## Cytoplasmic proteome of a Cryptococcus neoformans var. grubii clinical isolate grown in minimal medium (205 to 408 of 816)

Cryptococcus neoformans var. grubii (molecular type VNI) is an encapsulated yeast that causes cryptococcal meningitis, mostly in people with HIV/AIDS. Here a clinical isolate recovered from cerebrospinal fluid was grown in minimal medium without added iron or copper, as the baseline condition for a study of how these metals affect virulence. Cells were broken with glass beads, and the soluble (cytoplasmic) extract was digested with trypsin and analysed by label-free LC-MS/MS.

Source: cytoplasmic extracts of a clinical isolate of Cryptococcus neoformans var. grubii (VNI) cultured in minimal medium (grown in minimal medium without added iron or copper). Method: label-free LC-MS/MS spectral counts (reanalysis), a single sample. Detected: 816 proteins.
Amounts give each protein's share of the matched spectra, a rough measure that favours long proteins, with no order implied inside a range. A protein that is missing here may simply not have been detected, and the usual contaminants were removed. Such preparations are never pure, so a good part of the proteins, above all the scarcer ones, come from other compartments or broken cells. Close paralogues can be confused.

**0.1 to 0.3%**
gene	protein name
CNAG_00483	Actin
CNAG_00788	NADH:ubiquinone reductase (non-electrogenic)
CNAG_01314	Vacuolar protein
CNAG_01486	Ribosomal protein L15
CNAG_01492	6-phosphogluconate dehydrogenase NADP-binding domain-containing protein
CNAG_01823	Inositol-1-monophosphatase
CNAG_01976	Large subunit ribosomal protein L23
CNAG_03198	40S ribosomal protein S8
CNAG_03577	60S acidic ribosomal protein P0
CNAG_03629	NADH-ubiquinone oxidoreductase 78 kDa subunit, mitochondrial
CNAG_04033	Glucosidase II subunit alpha
CNAG_04074	Coatomer subunit beta'
CNAG_05497	dihydroxy-acid dehydratase
CNAG_05650	ubiquitinyl hydrolase 1
CNAG_06849	Saccharopine dehydrogenase
CNAG_06946	GAMM1 protein
CNAG_07660	Pyruvate dehydrogenase E1 component subunit alpha

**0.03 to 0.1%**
gene	protein
ADE2	Phosphoribosylaminoimidazole carboxylase
BNA5	Kynureninase
CDA1	Chitin deacetylase 1
CNAG_00143	Phosphoribosylaminoimidazole-succinocarboxamide synthase
CNAG_00154	Oxidoreductase
CNAG_00232	Large subunit ribosomal protein L30e
CNAG_00238	isoleucine--tRNA ligase
CNAG_00290	Peptide hydrolase
CNAG_00309	Membrane protein
CNAG_00318	Actin-related protein 2/3 complex subunit 5
CNAG_00385	Proteasome subunit beta
CNAG_00418	S-adenosylmethionine synthase
CNAG_00450	3-isopropylmalate dehydrogenase
CNAG_00457	Glutamine synthetase
CNAG_00464	Pre-mRNA-splicing factor RSE1
CNAG_00490	Acetyl-CoA acyltransferase
CNAG_00584	Profilin
CNAG_00622	acetylornithine transaminase
CNAG_00637	cystathionine beta-synthase
CNAG_00696	Alpha-mannosidase
CNAG_00743	Imidazole glycerol phosphate synthase hisHF
CNAG_00774	2-oxoglutarate reductase
CNAG_00866	Transketolase
CNAG_00873	Alpha 1,2-mannosyltransferase
CNAG_01005	Glutaredoxin
CNAG_01021	ATP phosphoribosyltransferase
CNAG_01027	succinate-semialdehyde dehydrogenase
CNAG_01046	N,N-dimethylglycine oxidase
CNAG_01047	CND01770-like protein
CNAG_01112	Xenobiotic reductase
CNAG_01120	Acetyltransferase component of pyruvate dehydrogenase complex
CNAG_01128	hydroxyacylglutathione hydrolase
CNAG_01168	H/ACA ribonucleoprotein complex subunit CBF5
CNAG_01169	aspartyl aminopeptidase
CNAG_01305	methionine--tRNA ligase
CNAG_01332	Small subunit ribosomal protein S24e
CNAG_01390	adenine phosphoribosyltransferase
CNAG_01435	serine--tRNA ligase
CNAG_01480	Large subunit ribosomal protein L12
CNAG_01491	Uncharacterized protein
CNAG_01557	Calmodulin
CNAG_01594	Glycine cleavage system P protein
CNAG_01615	Aldo-keto reductase
CNAG_01627	Amino oxidase
CNAG_01628	Small subunit ribosomal protein S20
CNAG_01686	D-lactate dehydratase
CNAG_01733	Pre-mRNA-processing factor 19
CNAG_01777	Glyoxylate reductase
CNAG_01846	Flavoprotein
CNAG_01870	Probable electron transfer flavoprotein subunit beta
CNAG_01949	L-arabinitol 4-dehydrogenase
CNAG_01991	Cytochrome c oxidase subunit 4
CNAG_02076	Leukotriene A-4 hydrolase/aminopeptidase
CNAG_02084	(2E,6E)-farnesyl diphosphate synthase
CNAG_02117	NAD-binding Rossmann fold oxidoreductase
CNAG_02151	Amidohydrolase
CNAG_02166	DNA-directed RNA polymerase subunit
CNAG_02177	Serine/threonine-protein phosphatase
CNAG_02189	alpha-amylase
CNAG_02225	glucan 1,3-beta-glucosidase
CNAG_02230	Phosphoketolase
CNAG_02267	Cell cycle arrest protein BUB3
CNAG_02315	Cytochrome b-c1 complex subunit Rieske, mitochondrial
CNAG_02330	Large subunit ribosomal protein L21e
CNAG_02359	40S ribosomal protein S25
CNAG_02460	coproporphyrinogen oxidase
CNAG_02655	Isomerase YbhE
CNAG_02754	40S ribosomal protein S12
CNAG_02799	Dihydroxyacetone kinase
CNAG_02812	ornithine carbamoyltransferase
CNAG_02825	Argininosuccinate lyase
CNAG_02852	4-aminobutyrate transaminase
CNAG_02853	Amidophosphoribosyltransferase
CNAG_02886	Proteasome subunit beta
CNAG_02903	alcohol dehydrogenase (NADP(+))
CNAG_02920	Hydrolase
CNAG_03004	Riboflavin synthase
CNAG_03120	alpha-1,3-glucan synthase
CNAG_03127	Small subunit ribosomal protein S23
CNAG_03226	Succinate dehydrogenase [ubiquinone] iron-sulfur subunit, mitochondrial
CNAG_03283	Large subunit ribosomal protein L24e
CNAG_03311	Hydroxymethylglutaryl-CoA synthase
CNAG_03457	arginine--tRNA ligase
CNAG_03510	60S ribosomal protein L36
CNAG_03591	Rab GDP dissociation inhibitor
CNAG_03596	dihydrolipoyllysine-residue succinyltransferase
CNAG_03599	L-fuconate dehydratase
CNAG_03663	L-lactate dehydrogenase
CNAG_03742	Staphylococcal nuclease domain-containing protein 1
CNAG_03829	L-carnitine dehydratase/bile acid-inducible protein F
CNAG_03863	type I protein arginine methyltransferase
CNAG_03899	Hypoxia up-regulated 1
CNAG_03920	Isocitrate dehydrogenase
CNAG_03941	Proteasome subunit alpha type
CNAG_03957	4-nitrophenylphosphatase
CNAG_03996	guanosine-diphosphatase
CNAG_04005	Cytoplasmic protein
CNAG_04021	Large subunit ribosomal protein L24
CNAG_04048	53 kDa brg1-associated factor b
CNAG_04068	Large subunit ribosomal protein L28e
CNAG_04071	Proteasome subunit alpha type
CNAG_04195	O-methyltransferase
CNAG_04230	Hydroxyethylthiazole kinase
CNAG_04269	Peptide hydrolase
CNAG_04307	Uricase
CNAG_04312	Mannose-6-phosphate isomerase
CNAG_04531	Probable enoyl-CoA hydratase, mitochondrial
CNAG_04577	Nucleoside diphosphate kinase
CNAG_04652	Enoyl reductase
CNAG_04776	Homoserine dehydrogenase
CNAG_04801	Uncharacterized protein
CNAG_04961	Orotidine 5'-phosphate decarboxylase
CNAG_05095	Pod-specific dehydrogenase SAC25
CNAG_05097	ATP-dependent (S)-NAD(P)H-hydrate dehydratase
CNAG_05113	Aldehyde dehydrogenase (NAD )
CNAG_05144	Carbonic anhydrase
CNAG_05148	Beta-1,2-xylosyltransferase 1
CNAG_05260	Glutamate decarboxylase
CNAG_05269	Proteasome subunit alpha type
CNAG_05292	alpha,alpha-trehalose-phosphate synthase (UDP-forming)
CNAG_05301	Coronin
CNAG_05366	Eukaryotic translation initiation factor 2A
CNAG_05425	asparagine synthase (glutamine-hydrolyzing)
CNAG_05475	Proteasome subunit alpha type
CNAG_05504	GDSL Lipase/Acylhydrolase
CNAG_05525	40S ribosomal protein S26
CNAG_05631	NADH-ubiquinone oxidoreductase 49 kDa subunit, mitochondrial
CNAG_05653	Malate synthase
CNAG_05664	Branched-chain-amino-acid transaminase
CNAG_05800	Large subunit ribosomal protein L33-b
CNAG_05847	Thioredoxin reductase
CNAG_05865	Proteasome subunit beta
CNAG_05900	glycine--tRNA ligase
CNAG_05909	quinol--cytochrome-c reductase
CNAG_05932	Peptidyl-prolyl cis-trans isomerase D
CNAG_06075	Ribosome maturation protein SDO1/SBDS N-terminal domain-containing protein
CNAG_06077	mRNA export factor
CNAG_06079	DNA sliding clamp PCNA
CNAG_06112	Ammonium-dependent carbamoyl phosphate synthetase
CNAG_06123	leucine--tRNA ligase
CNAG_06125	Elongation factor 1-alpha
CNAG_06140	Long-chain fatty acid transporter
CNAG_06144	Translationally-controlled tumor protein homolog
CNAG_06150	Hsp90-like protein
CNAG_06168	S-(hydroxymethyl)glutathione dehydrogenase
CNAG_06169	Uncharacterized protein
CNAG_06175	26S proteasome regulatory subunit RPN2
CNAG_06219	NEDD8-activating enzyme E1 regulatory subunit
CNAG_06377	Solute carrier family 25 (Mitochondrial phosphate transporter), member 3
CNAG_06416	Dipeptidyl aminopeptidase
CNAG_06453	Benzodiazapine receptor
CNAG_06589	Endoribonuclease L-PSP
CNAG_06594	Oxysterol binding protein
CNAG_06638	Malic enzyme
CNAG_06640	Carboxypeptidase
CNAG_06672	Formate dehydrogenase
CNAG_06745	Histone H3
CNAG_06747	Histone H2A
CNAG_06779	Small nuclear ribonucleoprotein Sm D1
CNAG_06799	Uroporphyrinogen decarboxylase
CNAG_06806	Probable electron transfer flavoprotein subunit alpha
CNAG_06830	Histidine biosynthesis trifunctional protein
CNAG_06847	Small subunit ribosomal protein S28
CNAG_06917	Thiol-specific antioxidant protein 3
CNAG_06967	Phytase
CNAG_07354	3'(2'),5'-bisphosphate nucleotidase
CNAG_07373	Pyrimidine-specific carbamoyl phosphate synthase-aspartate carbamoyl transferase
CNAG_07427	non-specific serine/threonine protein kinase
CNAG_07442	Phosphatidylglycerol/phosphatidylinositol transfer protein
CNAG_07473	Valine--tRNA ligase, mitochondrial
CNAG_07487	ATP synthase subunit d, mitochondrial
CNAG_07529	Threonine dehydratase
CNAG_07740	Phosphoserine phosphatase
CNAG_07741	Cytoplasmic protein
CNAG_07747	Acyl-coenzyme A oxidase
CNAG_07801	Aldo-keto reductase
CNAG_07805	Insulysin
CNAG_07808	alanine--glyoxylate transaminase
CNAG_07839	Large subunit ribosomal protein L11
CNAG_07851	Isocitrate dehydrogenase
GUA1	GMP synthase [glutamine-hydrolyzing]
MET3	Sulfate adenylyltransferase
QCR2	Cytochrome b-c1 complex subunit 2, mitochondrial
THR4	Threonine synthase
TIF6	Eukaryotic translation initiation factor 6
TPS2	Trehalose-6-phosphate phosphatase
URA5	Orotate phosphoribosyltransferase